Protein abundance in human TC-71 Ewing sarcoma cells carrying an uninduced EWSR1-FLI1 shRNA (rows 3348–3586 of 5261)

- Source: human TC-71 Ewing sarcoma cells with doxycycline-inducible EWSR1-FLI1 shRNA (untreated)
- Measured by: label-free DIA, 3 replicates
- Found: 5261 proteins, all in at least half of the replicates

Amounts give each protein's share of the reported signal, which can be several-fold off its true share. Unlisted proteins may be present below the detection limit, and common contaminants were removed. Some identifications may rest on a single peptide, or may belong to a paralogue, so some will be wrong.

Gene	Accession	Protein	Abundance (ppm)
KHDRBS3	O75525	KH domain-containing, RNA-binding, signal transduction-associated protein 3	17
AMPD3	Q01432	AMP deaminase 3	17
CCDC43	Q96MW1	Coiled-coil domain-containing protein 43	17
TRMT2A	Q8IZ69	tRNA (uracil-5-)-methyltransferase homolog A	17
CTDP1	Q9Y5B0	RNA polymerase II subunit A C-terminal domain phosphatase	17
SEC24D	O94855	Protein transport protein Sec24D	17
PLP2	Q04941	Proteolipid protein 2	17
HDHD2	Q9H0R4	Haloacid dehalogenase-like hydrolase domain-containing protein 2	17
ENSA	O43768	Alpha-endosulfine	17
KIF21A	Q7Z4S6	Kinesin-like protein KIF21A	17
ANLN	Q9NQW6	Anillin	17
ZFYVE1	Q9HBF4	Zinc finger FYVE domain-containing protein 1	17
CWC25	Q9NXE8	Pre-mRNA-splicing factor CWC25 homolog	17
MTMR9	Q96QG7	Myotubularin-related protein 9	17
CTBP2	P56545	C-terminal-binding protein 2	17
SYNRG	Q9UMZ2	Synergin gamma	17
TP53RK	Q96S44	EKC/KEOPS complex subunit TP53RK	17
TRAPPC3	O43617	Trafficking protein particle complex subunit 3	17
NF2	P35240	Merlin	17
THBS1	P07996	Thrombospondin-1	17
RIOK1	Q9BRS2	Serine/threonine-protein kinase RIO1	17
UQCR10	Q9UDW1	Cytochrome b-c1 complex subunit 9	17
CAV2	P51636	Caveolin-2	17
UIMC1	Q96RL1	BRCA1-A complex subunit RAP80	17
VPS52	Q8N1B4	Vacuolar protein sorting-associated protein 52 homolog	17
CFAP20	Q9Y6A4	Cilia- and flagella-associated protein 20	17
SPATS2L	Q9NUQ6	SPATS2-like protein	17
ATP4A	P20648	Potassium-transporting ATPase alpha chain 1	17
SUGP1	Q8IWZ8	SURP and G-patch domain-containing protein 1	17
SLC30A1	Q9Y6M5	Proton-coupled zinc antiporter SLC30A1	17
STX8	Q9UNK0	Syntaxin-8	17
NME3	Q13232	Nucleoside diphosphate kinase 3	17
PCLO	Q9Y6V0	Protein piccolo	17
GNPDA2	Q8TDQ7	Glucosamine-6-phosphate deaminase 2	17
STIM1	Q13586	Stromal interaction molecule 1	17
CNPY3	Q9BT09	Protein canopy homolog 3	17
DHX33	Q9H6R0	ATP-dependent RNA helicase DHX33	17
ATP6V0A2	Q9Y487	V-type proton ATPase 116 kDa subunit a 2	17
WIZ	O95785	Protein Wiz	17
ARPP19	P56211	cAMP-regulated phosphoprotein 19	17
FKBP9	O95302	Peptidyl-prolyl cis-trans isomerase FKBP9	17
EPHA2	P29317	Ephrin type-A receptor 2	17
MED1	Q15648	Mediator of RNA polymerase II transcription subunit 1	17
MEN1	O00255	Menin	17
RACGAP1	Q9H0H5	Rac GTPase-activating protein 1	17
RPL26L1	Q9UNX3	Ribosomal protein uL24-like	17
NEDD8	Q15843	Ubiquitin-like protein NEDD8	17
ADPGK	Q9BRR6	ADP-dependent glucokinase	17
B3GLCT	Q6Y288	Beta-1,3-glucosyltransferase	17
BLM	P54132	RecQ-like DNA helicase BLM	17
DPH5	Q9H2P9	Diphthine methyl ester synthase	17
GDAP1	Q8TB36	Ganglioside-induced differentiation-associated protein 1	16
GAPDHS	O14556	Glyceraldehyde-3-phosphate dehydrogenase, testis-specific	16
PDCD5	O14737	Programmed cell death protein 5	16
CCDC9	Q9Y3X0	Coiled-coil domain-containing protein 9	16
UBE2G2	P60604	Ubiquitin-conjugating enzyme E2 G2	16
TANGO2	Q6ICL3	Transport and Golgi organization protein 2 homolog	16
LNPEP	Q9UIQ6	Leucyl-cystinyl aminopeptidase	16
ADAM10	O14672	Disintegrin and metalloproteinase domain-containing protein 10	16
PPIL3	Q9H2H8	Peptidyl-prolyl cis-trans isomerase-like 3	16
UBQLN4	Q9NRR5	Ubiquilin-4	16
CCDC12	Q8WUD4	Coiled-coil domain-containing protein 12	16
ORC4	O43929	Origin recognition complex subunit 4	16
TMEM164	Q5U3C3	Transmembrane protein 164	16
PFDN2	Q9UHV9	Prefoldin subunit 2	16
NFX1	Q12986	Transcriptional repressor NF-X1	16
PPIE	Q9UNP9	Peptidyl-prolyl cis-trans isomerase E	16
DNMBP	Q6XZF7	Dynamin-binding protein	16
DCUN1D1	Q96GG9	DCN1-like protein 1	16
CSTF2	P33240	Cleavage stimulation factor subunit 2	16
ABT1	Q9ULW3	Activator of basal transcription 1	16
NUDT3	O95989	Diphosphoinositol polyphosphate phosphohydrolase 1	16
DBT	P11182	Lipoamide acyltransferase component of branched-chain alpha-keto acid dehydrogenase complex, mitochondrial	16
CEPT1	Q9Y6K0	Choline/ethanolaminephosphotransferase 1	16
AP1G2	O75843	AP-1 complex subunit gamma-like 2	16
OVCA2	Q8WZ82	Esterase OVCA2	16
FDXR	P22570	NADPH:adrenodoxin oxidoreductase, mitochondrial	16
PPP2R5C	Q13362	Serine/threonine-protein phosphatase 2A 56 kDa regulatory subunit gamma isoform	16
SPAG7	O75391	Sperm-associated antigen 7	16
ATG16L1	Q676U5	Autophagy-related protein 16-1	16
ASL	P04424	Argininosuccinate lyase	16
NSD2	O96028	Histone-lysine N-methyltransferase NSD2	16
FAH	P16930	Fumarylacetoacetase	16
OSBP2	Q969R2	Oxysterol-binding protein 2	16
RAB11A	P62491	Ras-related protein Rab-11A	16
PALS2	Q9NZW5	Protein PALS2	16
VAMP7	P51809	Vesicle-associated membrane protein 7	16
NSD3	Q9BZ95	Histone-lysine N-methyltransferase NSD3	16
DCK	P27707	Deoxycytidine kinase	16
SNRNP27	Q8WVK2	U4/U6.U5 small nuclear ribonucleoprotein 27 kDa protein	16
SUCO	Q9UBS9	SUN domain-containing ossification factor	16
MARCHF5	Q9NX47	E3 ubiquitin-protein ligase MARCHF5	16
INTS4	Q96HW7	Integrator complex subunit 4	16
HEBP1	Q9NRV9	Heme-binding protein 1	16
TTI1	O43156	TELO2-interacting protein 1 homolog	16
SCP2	P22307	Sterol carrier protein 2	16
CNP	P09543	2',3'-cyclic-nucleotide 3'-phosphodiesterase	16
TTC4	O95801	Tetratricopeptide repeat protein 4	16
GOLPH3	Q9H4A6	Golgi phosphoprotein 3	16
ENDOG	Q14249	Endonuclease G, mitochondrial	16
MT-ATP8	P03928	ATP synthase F(0) complex subunit 8	16
TGOLN2	O43493	Trans-Golgi network integral membrane protein 2	16
ENG	P17813	Endoglin	16
CHD1	O14646	Chromodomain-helicase-DNA-binding protein 1	16
SMG8	Q8ND04	Nonsense-mediated mRNA decay factor SMG8	16
NGFR	P08138	Tumor necrosis factor receptor superfamily member 16	16
DAPK1	P53355	Death-associated protein kinase 1	16
NAGA	P17050	Alpha-N-acetylgalactosaminidase	15
SH3BP1	Q9Y3L3	SH3 domain-binding protein 1	15
SHTN1	A0MZ66	Shootin-1	15
RPE65	Q16518	Retinoid isomerohydrolase	15
MSMO1	Q15800	Methylsterol monooxygenase 1	15
MT-ND3	P03897	NADH-ubiquinone oxidoreductase chain 3	15
GPD1L	Q8N335	Glycerol-3-phosphate dehydrogenase 1-like protein	15
AGPAT5	Q9NUQ2	1-acyl-sn-glycerol-3-phosphate acyltransferase epsilon	15
LUZP1	Q86V48	Leucine zipper protein 1	15
EMC9	Q9Y3B6	ER membrane protein complex subunit 9	15
CACUL1	Q86Y37	CDK2-associated and cullin domain-containing protein 1	15
CDC16	Q13042	Cell division cycle protein 16 homolog	15
DHX57	Q6P158	Putative ATP-dependent RNA helicase DHX57	15
FBXO28	Q9NVF7	F-box only protein 28	15
LIN28B	Q6ZN17	Protein lin-28 homolog B	15
ZNF444	Q8N0Y2	Zinc finger protein 444	15
ASAH1	Q13510	Acid ceramidase	15
UBQLN1	Q9UMX0	Ubiquilin-1	15
NAB2	Q15742	NGFI-A-binding protein 2	15
TMEM192	Q8IY95	Transmembrane protein 192	15
COQ5	Q5HYK3	2-methoxy-6-polyprenyl-1,4-benzoquinol methylase, mitochondrial	15
UBAP2	Q5T6F2	Ubiquitin-associated protein 2	15
IFIT5	Q13325	Interferon-induced protein with tetratricopeptide repeats 5	15
ENY2	Q9NPA8	Transcription and mRNA export factor ENY2	15
STAG1	Q8WVM7	Cohesin subunit SA-1	15
TRIM71	Q2Q1W2	E3 ubiquitin-protein ligase TRIM71	15
MGME1	Q9BQP7	Mitochondrial genome maintenance exonuclease 1	15
ARHGAP25	P42331	Rho GTPase-activating protein 25	15
MSI2	Q96DH6	RNA-binding protein Musashi homolog 2	15
MRPL18	Q9H0U6	Large ribosomal subunit protein uL18m	15
MAGED1	Q9Y5V3	Melanoma-associated antigen D1	15
BOLA2	Q9H3K6	BolA-like protein 2	15
RPF1	Q9H9Y2	Ribosome production factor 1	15
EHMT1	Q9H9B1	Histone-lysine N-methyltransferase EHMT1	15
SNX12	Q9UMY4	Sorting nexin-12	15
BCS1L	Q9Y276	Mitochondrial chaperone BCS1	15
TBC1D8B	Q0IIM8	TBC1 domain family member 8B	15
NDUFS5	O43920	NADH dehydrogenase [ubiquinone] iron-sulfur protein 5	15
ALDH1L1	O75891	Cytosolic 10-formyltetrahydrofolate dehydrogenase	15
CCNT1	O60563	Cyclin-T1	15
HDDC2	Q7Z4H3	5'-deoxynucleotidase HDDC2	15
KYNU	Q16719	Kynureninase	15
SCRN1	Q12765	Secernin-1	15
RANBP9	Q96S59	Ran-binding protein 9	15
GSTT1	P30711	Glutathione S-transferase theta-1	15
TMEM65	Q6PI78	Transmembrane protein 65	15
CTCF	P49711	Transcriptional repressor CTCF	15
TAF5	Q15542	Transcription initiation factor TFIID subunit 5	15
ACTR1B	P42025	Beta-centractin	15
LDAH	Q9H6V9	Lipid droplet-associated hydrolase	15
NAA30	Q147X3	N-alpha-acetyltransferase 30	15
TRIP4	Q15650	Activating signal cointegrator 1	15
CPT1A	P50416	Carnitine O-palmitoyltransferase 1, liver isoform	15
RSRC1	Q96IZ7	Serine/Arginine-related protein 53	15
MANF	P55145	Mesencephalic astrocyte-derived neurotrophic factor	15
NUCB2	P80303	Nucleobindin-2	15
MRPL43	Q8N983	Large ribosomal subunit protein mL43	15
MCCC2	Q9HCC0	Methylcrotonoyl-CoA carboxylase beta chain, mitochondrial	15
CKM	P06732	Creatine kinase M-type	15
BACC1	Q8IXM2	BPTF-associated chromatin complex component 1	15
NME4	O00746	Nucleoside diphosphate kinase, mitochondrial	15
PIGS	Q96S52	GPI-anchor transamidase component PIGS	15
SSU72	Q9NP77	RNA polymerase II subunit A C-terminal domain phosphatase SSU72	15
PRPF38B	Q5VTL8	Pre-mRNA-splicing factor 38B	15
CPB2	Q96IY4	Carboxypeptidase B2	15
TTF1	Q15361	Transcription termination factor 1	15
NDUFA5	Q16718	NADH dehydrogenase [ubiquinone] 1 alpha subcomplex subunit 5	15
TMX4	Q9H1E5	Thioredoxin-related transmembrane protein 4	15
SEC24B	O95487	Protein transport protein Sec24B	15
TRAF1	Q13077	TNF receptor-associated factor 1	15
TTK	P33981	Dual specificity protein kinase TTK	14
NT5DC2	Q9H857	5'-nucleotidase domain-containing protein 2	14
FLRT3	Q9NZU0	Leucine-rich repeat transmembrane protein FLRT3	14
OGDHL	Q9ULD0	2-oxoglutarate dehydrogenase-like, mitochondrial	14
TMEM30A	Q9NV96	Cell cycle control protein 50A	14
PUDP	Q08623	Pseudouridine-5'-phosphatase	14
DPCD	Q9BVM2	Protein DPCD	14
BDH2	Q9BUT1	Dehydrogenase/reductase SDR family member 6	14
UBL7	Q96S82	Ubiquitin-like protein 7	14
TRUB1	Q8WWH5	Pseudouridylate synthase TRUB1	14
TXNDC9	O14530	Thioredoxin domain-containing protein 9	14
TBK1	Q9UHD2	Serine/threonine-protein kinase TBK1	14
PDCD2L	Q9BRP1	Programmed cell death protein 2-like	14
GNA11	P29992	Guanine nucleotide-binding protein subunit alpha-11	14
ATP1B1	P05026	Sodium/potassium-transporting ATPase subunit beta-1	14
ATP2C1	P98194	Calcium-transporting ATPase type 2C member 1	14
LPP	Q93052	Lipoma-preferred partner	14
FXN	Q16595	Frataxin, mitochondrial	14
GMNN	O75496	Geminin	14
RWDD4	Q6NW29	RWD domain-containing protein 4	14
SH3GLB2	Q9NR46	Endophilin-B2	14
UBE2C	O00762	Ubiquitin-conjugating enzyme E2 C	14
ASCC2	Q9H1I8	Activating signal cointegrator 1 complex subunit 2	14
AGO2	Q9UKV8	Protein argonaute-2	14
SCML2	Q9UQR0	Sex comb on midleg-like protein 2	14
NUBP2	Q9Y5Y2	Cytosolic Fe-S cluster assembly factor NUBP2	14
SLAIN1	Q8ND83	SLAIN motif-containing protein 1	14
BABAM2	Q9NXR7	BRISC and BRCA1-A complex member 2	14
TMEM230	Q96A57	Transmembrane protein 230	14
ABHD14B	Q96IU4	Putative protein-lysine deacylase ABHD14B	14
GOLGA3	Q08378	Golgin subfamily A member 3	14
TRIP10	Q15642	Cdc42-interacting protein 4	14
RRP15	Q9Y3B9	RRP15-like protein	14
CHMP6	Q96FZ7	Charged multivesicular body protein 6	14
DMAP1	Q9NPF5	DNA methyltransferase 1-associated protein 1	14
SLC25A17	O43808	Peroxisomal membrane protein PMP34	14
ROMO1	P60602	Reactive oxygen species modulator 1	14
ASPSCR1	Q9BZE9	Tether containing UBX domain for GLUT4	14
CCDC28A	Q8IWP9	Coiled-coil domain-containing protein 28A	14
HSPA13	P48723	Heat shock 70 kDa protein 13	14
TRAFD1	O14545	TRAF-type zinc finger domain-containing protein 1	14
ZFC3H1	O60293	Zinc finger C3H1 domain-containing protein	14
WBP2	Q969T9	WW domain-binding protein 2	14
ZNF706	Q9Y5V0	Zinc finger protein 706	14
DDX55	Q8NHQ9	ATP-dependent RNA helicase DDX55	14
EIF1AX	P47813	Eukaryotic translation initiation factor 1A, X-chromosomal	14
GUSB	P08236	Beta-glucuronidase	14
ATF7IP	Q6VMQ6	Activating transcription factor 7-interacting protein 1	14
ZNF593	O00488	Zinc finger protein 593	14
ALKBH2	Q6NS38	DNA oxidative demethylase ALKBH2	14
NFS1	Q9Y697	Cysteine desulfurase	14
AARSD1	Q9BTE6	Alanyl-tRNA editing protein Aarsd1	14
COMMD9	Q9P000	COMM domain-containing protein 9	14
GNPAT	O15228	Dihydroxyacetone phosphate acyltransferase	14
PAK1	Q13153	Serine/threonine-protein kinase PAK 1	14
INTS8	Q75QN2	Integrator complex subunit 8	14
HEATR6	Q6AI08	HEAT repeat-containing protein 6	14
MRPS24	Q96EL2	Small ribosomal subunit protein uS3m	14
CPNE8	Q86YQ8	Copine-8	14
PTER	Q96BW5	N-acetyltaurine hydrolase	14
MAPRE2	Q15555	Microtubule-associated protein RP/EB family member 2	14
TMA7	Q9Y2S6	Translation machinery-associated protein 7	14